Homo sapiens MAP3K10 Mitogen-activated protein kinase kinase kinase 10 [Q02779]

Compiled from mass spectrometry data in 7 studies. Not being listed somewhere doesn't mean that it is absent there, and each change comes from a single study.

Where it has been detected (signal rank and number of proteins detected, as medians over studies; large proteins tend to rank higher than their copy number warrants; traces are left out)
- prefrontal cortex — no. 2600 of 8500 (1 study)
- BT-474 cells — no. 3000 of 4800 (1 study)
- T47D cells — no. 3200 of 4800 (1 study)
- BT-549 cells — no. 3200 of 4800 (1 study)
- perirhinal cortex — no. 3400 of 4900 (1 study)
- PANC-1 cells — no. 4300 of 7800 (1 study)
- iPSC-derived dopaminergic neurons — no. 5100 of 8800 (1 study)
- white matter — no. 4700 of 6900 (1 study)

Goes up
- human iPSC-derived cells carrying doxycycline-inducible NGN2, cultured feeder-free; day 14 of neuronal induction vs undifferentiated iPSCs: quantified only in Day 14 neurons (n=3)